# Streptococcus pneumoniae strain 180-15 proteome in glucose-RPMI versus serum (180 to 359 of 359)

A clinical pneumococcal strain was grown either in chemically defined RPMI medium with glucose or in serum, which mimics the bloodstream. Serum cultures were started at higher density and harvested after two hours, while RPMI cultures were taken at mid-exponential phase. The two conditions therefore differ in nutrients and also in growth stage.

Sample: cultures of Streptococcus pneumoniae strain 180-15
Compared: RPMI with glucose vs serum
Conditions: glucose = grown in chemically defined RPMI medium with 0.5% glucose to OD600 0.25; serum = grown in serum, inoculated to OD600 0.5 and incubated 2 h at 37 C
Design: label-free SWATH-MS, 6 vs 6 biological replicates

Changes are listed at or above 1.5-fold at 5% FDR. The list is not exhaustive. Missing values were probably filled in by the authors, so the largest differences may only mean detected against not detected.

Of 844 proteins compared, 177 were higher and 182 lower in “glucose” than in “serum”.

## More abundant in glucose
phosphate ABC transporter ATP-binding protein (WP_000109223.1) — 2.3×
UDP-glucose 4-epimerase GalE (WP_001156527.1) — 2.3×
CHAP domain-containing protein (WP_000727017.1) — 2.2×
HIT family protein (WP_001278301.1) — 2.2×
ribonuclease Y (WP_000404940.1) — 2.2×
ABC transporter substrate-binding protein (WP_000726140.1) — 2.2×
50S ribosomal protein L1 (WP_001085675.1) — 2.2×
homoserine dehydrogenase (WP_000216376.1) — 2.1×
multidrug efflux ABC transporter subunit PatB (WP_000859864.1) — 2.1×
HU family DNA-binding protein (WP_001284639.1) — 2.1×
peptidase T (WP_000222056.1) — 2.1×
phosphate starvation-inducible protein PhoH (WP_000658183.1) — 2.1×
YneF family protein (WP_000364990.1) — 2.1×
50S ribosomal protein L9 (WP_000864220.1) — 2.1×
Xaa-Pro dipeptidyl-peptidase (WP_001212037.1) — 2.1×
bifunctional pyr operon transcriptional regulator/uracil phosphoribosyltransferase PyrR (WP_000850024.1) — 2.1×
proteinase (WP_001102214.1) — 2×
purine-nucleoside phosphorylase (WP_000143445.1) — 2×
lactoylglutathione lyase (WP_000157157.1) — 2×
type I glutamate--ammonia ligase (WP_001122899.1) — 2×
site-specific tyrosine recombinase XerD (WP_001132196.1) — 2×
M42 family peptidase (WP_001077251.1) — 2×
threonine synthase (WP_000177159.1) — 2×
DUF177 domain-containing protein (WP_000773233.1) — 2×
saccharopine dehydrogenase family protein (WP_000088774.1) — 2×
YtxH domain-containing protein (WP_000517372.1) — 2×
nucleoside-diphosphate kinase (WP_000438289.1) — 2×
D-alanine--D-alanine ligase (WP_000814650.1) — 2×
30S ribosomal protein S14 (WP_001085703.1) — 2×
2,3,4,5-tetrahydropyridine-2,6-dicarboxylate N-acetyltransferase (WP_000127465.1) — 1.9×
elongation factor Tu (WP_001040724.1) — 1.9×
class 1b ribonucleoside-diphosphate reductase subunit alpha (WP_000523249.1) — 1.9×
glutamyl-tRNA synthetase (WP_001277917.1) — 1.9×
nucleotide exchange factor GrpE (WP_000046030.1) — 1.9×
50S ribosomal protein L10 (WP_001287278.1) — 1.9×
phosphate signaling complex protein PhoU (WP_000946463.1) — 1.9×
Oligopeptide transport ATP-binding protein AmiF (amiF) — 1.9×
SPFH domain-containing protein (WP_000963953.1) — 1.9×
tyrosine--tRNA ligase (WP_000546886.1) — 1.9×
transporter substrate-binding domain-containing protein (WP_000837356.1) — 1.9×
UDP-N-acetylenolpyruvoylglucosamine reductase (WP_000116181.1) — 1.9×
aminopeptidase P family protein (WP_000361406.1) — 1.9×
SPFH domain-containing protein (WP_000136833.1) — 1.9×
serine--tRNA ligase (WP_000884256.1) — 1.9×
dihydropteroate synthase (WP_074017609.1) — 1.9×
DNA polymerase III subunit alpha (WP_074017628.1) — 1.9×
DNA topoisomerase IV subunit B (WP_000037277.1) — 1.8×
LPXTG cell wall anchor domain-containing protein (WP_000750037.1) — 1.8×
ribosomal-processing cysteine protease Prp (WP_000613699.1) — 1.8×
methionyl-tRNA formyltransferase (WP_000163693.1) — 1.8×
ABC transporter ATP-binding protein (WP_000929853.1) — 1.8×
membrane protein insertase YidC (WP_000835949.1) — 1.8×
aminopeptidase C (WP_000991635.1) — 1.8×
16S rRNA (cytidine(1402)-2'-O)-methyltransferase (WP_001166894.1) — 1.8×
Uridylate kinase (pyrH) — 1.8×
bifunctional Cof-type HAD-IIB family hydrolase/peptidylprolyl isomerase (WP_000339028.1) — 1.7×
BMP family ABC transporter substrate-binding protein (WP_001036128.1) — 1.7×
helix-turn-helix domain-containing protein (WP_001844398.1) — 1.7×
rhodanese-related sulfurtransferase (WP_001030031.1) — 1.7×
Cof-type HAD-IIB family hydrolase (WP_000763443.1) — 1.7×
N-acetyltransferase (WP_000405832.1) — 1.7×
LPXTG cell wall anchor domain-containing protein (WP_000472976.1) — 1.7×
PTS mannose/fructose/sorbose transporter family subunit IID (WP_000136861.1) — 1.7×
50S ribosomal protein L14 (WP_000616545.1) — 1.7×
amino acid ABC transporter permease (WP_001103449.1) — 1.7×
3-phosphoshikimate 1-carboxyvinyltransferase (WP_001810470.1) — 1.7×
diaminopimelate decarboxylase (WP_000856521.1) — 1.7×
50S ribosomal protein L3 (WP_000160197.1) — 1.7×
glutamine-hydrolyzing GMP synthase (WP_000065723.1) — 1.7×
aspartate carbamoyltransferase catalytic subunit (WP_001293820.1) — 1.6×
aspartate--ammonia ligase (WP_000747993.1) — 1.6×
lipoate--protein ligase (WP_000873993.1) — 1.6×
50S ribosomal protein L23 (WP_001055347.1) — 1.6×
cell division regulator GpsB (WP_001808467.1) — 1.6×
ribosome silencing factor (WP_001003001.1) — 1.6×
fructose-bisphosphate aldolase (WP_001019003.1) — 1.6×
ABC transporter ATP-binding protein (WP_000656538.1) — 1.6×
arginine repressor (WP_001042995.1) — 1.6×
3-deoxy-7-phosphoheptulonate synthase (WP_000232209.1) — 1.6×
elongation factor P (WP_000568640.1) — 1.6×
peptide-methionine (R)-S-oxide reductase (WP_000818203.1) — 1.6×
DNA polymerase III subunit beta (WP_000581155.1) — 1.6×
GMP reductase (WP_000931162.1) — 1.6×
response regulator transcription factor (WP_000166477.1) — 1.6×
aldo/keto reductase (WP_001099678.1) — 1.6×
phosphoglycerate kinase (WP_001096743.1) — 1.5×
phosphate ABC transporter ATP-binding protein (WP_000128641.1) — 1.5×
hypothetical protein (WP_000595757.1) — 1.5×

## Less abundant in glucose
30S ribosomal protein S15 (WP_001018251.1) — 2.7×
response regulator transcription factor (WP_000278893.1) — 2.7×
acetyl-CoA carboxylase biotin carboxylase subunit (WP_000488675.1) — 2.7×
methionine adenosyltransferase (WP_000003929.1) — 2.6×
DUF4299 family protein (WP_001140364.1) — 2.6×
seryl-tRNA synthetase (WP_001809189.1) — 2.6×
peptidylprolyl isomerase (WP_000731907.1) — 2.6×
phosphate acetyltransferase (WP_000451584.1) — 2.6×
hypothetical protein (WP_000191279.1) — 2.6×
tetratricopeptide repeat protein (WP_001836192.1) — 2.6×
Peptide chain release factor 3 (prfC) — 2.4×
thioredoxin (WP_001029580.1) — 2.4×
Uracil phosphoribosyltransferase (upp) — 2.4×
oligoendopeptidase F (WP_000244134.1) — 2.4×
50S ribosomal protein L5 (WP_000013542.1) — 2.4×
CTP synthase (WP_000105232.1) — 2.4×
DeoR/GlpR transcriptional regulator (WP_000920643.1) — 2.4×
30S ribosomal protein S8 (WP_000245505.1) — 2.4×
tRNA uridine-5-carboxymethylaminomethyl(34) synthesis GTPase MnmE (WP_000632719.1) — 2.3×
sn-glycerol-3-phosphate ABC transporter ATP-binding protein UgpC (WP_127821351.1) — 2.3×
SUF system NifU family Fe-S cluster assembly protein (WP_001218499.1) — 2.3×
nucleoside-diphosphate kinase (WP_000351847.1) — 2.3×
translation initiation factor IF-2 (WP_000039210.1) — 2.3×
ribulose-phosphate 3-epimerase (WP_000085022.1) — 2.3×
ribonuclease Z (WP_000354336.1) — 2.2×
F0F1 ATP synthase subunit alpha (WP_000996639.1) — 2.2×
bifunctional acetaldehyde-CoA/alcohol dehydrogenase (WP_000763967.1) — 2.2×
dUTP diphosphatase (WP_000701992.1) — 2.2×
formate C-acetyltransferase (WP_000260636.1) — 2.2×
aminopeptidase (WP_000243947.1) — 2.2×
membrane protein (WP_000808448.1) — 2.2×
tagatose-bisphosphate aldolase (WP_001229114.1) — 2.1×
serine/threonine protein phosphatase (WP_000133335.1) — 2.1×
transcription termination/antitermination protein NusG (WP_000376736.1) — 2.1×
ATP-dependent metallopeptidase FtsH/Yme1/Tma family protein (WP_000744554.1) — 2.1×
proline--tRNA ligase (WP_000814075.1) — 2.1×
Fe-S cluster assembly ATPase SufC (WP_000110904.1) — 2.1×
recombinase RecA (WP_001085463.1) — 2×
adenine phosphoribosyltransferase (WP_001049323.1) — 2×
SIS domain-containing protein (WP_000903553.1) — 2×
PTS sugar transporter subunit IIB (WP_000809625.1) — 2×
MurR/RpiR family transcriptional regulator (WP_000360333.1) — 2×
D-alanyl-D-alanine carboxypeptidase family protein (WP_000747778.1) — 1.9×
phosphoenolpyruvate phosphomutase (WP_014632417.1) — 1.9×
glutathione-disulfide reductase (WP_001209594.1) — 1.9×
Tagatose-6-phosphate kinase (lacC) — 1.9×
Fe-S cluster assembly protein SufB (WP_000797065.1) — 1.9×
glycosyl hydrolase 25 family protein (WP_001231235.1) — 1.9×
DegV family protein (WP_000161395.1) — 1.9×
transporter substrate-binding domain-containing protein (WP_000726258.1) — 1.9×
thiamine pyrophosphate-dependent dehydrogenase E1 component subunit alpha (WP_000105360.1) — 1.9×
IreB family regulatory phosphoprotein (WP_000507059.1) — 1.9×
phosphoglucosamine mutase (WP_000521423.1) — 1.9×
N-acetylmuramoyl-L-alanine amidase family protein (WP_000405240.1) — 1.9×
N-acetylneuraminate lyase (WP_001281507.1) — 1.8×
ABC transporter ATP-binding protein (WP_000895292.1) — 1.8×
foldase PrsA (WP_000727935.1) — 1.8×
DEAD/DEAH box helicase (WP_000850562.1) — 1.8×
glutamate--tRNA ligase (WP_000031078.1) — 1.8×
30S ribosomal protein S18 (WP_000068664.1) — 1.8×
50S ribosomal protein L13 (WP_001044624.1) — 1.8×
30S ribosomal protein S2 (WP_000268466.1) — 1.8×
Holliday junction resolvase RuvX (WP_001808830.1) — 1.8×
pur operon repressor (WP_001809310.1) — 1.8×
glutamine--fructose-6-phosphate transaminase (isomerizing) (WP_000334270.1) — 1.8×
glycine--tRNA ligase subunit alpha (WP_000038744.1) — 1.8×
30S ribosomal protein S3 (WP_000529936.1) — 1.8×
tRNA guanosine(34) transglycosylase Tgt (WP_001285241.1) — 1.8×
tRNA (guanosine(37)-N1)-methyltransferase TrmD (WP_000686924.1) — 1.8×
PTS sugar transporter subunit IIB (WP_000912474.1) — 1.8×
methylenetetrahydrofolate--tRNA-(uracil(54)-C(5))-methyltransferase (FADH(2)-oxidizing) TrmFO (WP_000083731.1) — 1.8×
response regulator transcription factor (WP_000722076.1) — 1.8×
tRNA 4-thiouridine(8) synthase ThiI (WP_001200080.1) — 1.8×
acetate kinase (WP_000167765.1) — 1.8×
alpha-mannosidase (WP_000432765.1) — 1.8×
DUF4479 domain-containing protein (WP_000578286.1) — 1.8×
bifunctional UDP-N-acetylglucosamine diphosphorylase/glucosamine-1-phosphate N-acetyltransferase GlmU (WP_000064408.1) — 1.7×
signal recognition particle protein (WP_000863637.1) — 1.7×
DNA polymerase III subunit epsilon (WP_000122591.1) — 1.7×
ribose-phosphate diphosphokinase (WP_001283813.1) — 1.7×
ABC transporter ATP-binding protein (WP_000575210.1) — 1.7×
iron-siderophore ABC transporter substrate-binding protein (WP_000790743.1) — 1.7×
alcohol dehydrogenase (WP_000649468.1) — 1.7×
alpha,alpha-phosphotrehalase (WP_000171215.1) — 1.7×
galactose-6-phosphate isomerase subunit LacA (WP_000029272.1) — 1.6×
PDZ domain-containing protein (WP_000727279.1) — 1.6×
serine protease (WP_001808347.1) — 1.6×
ATP-dependent Clp protease ATP-binding subunit (WP_001063431.1) — 1.6×
UDP-N-acetylmuramoyl-L-alanine--D-glutamate ligase (WP_000863045.1) — 1.6×
tryptophan--tRNA ligase (WP_000165445.1) — 1.5×
WP_000061641.1 — 1.5×
hypothetical protein (WP_000461498.1) — 1.5×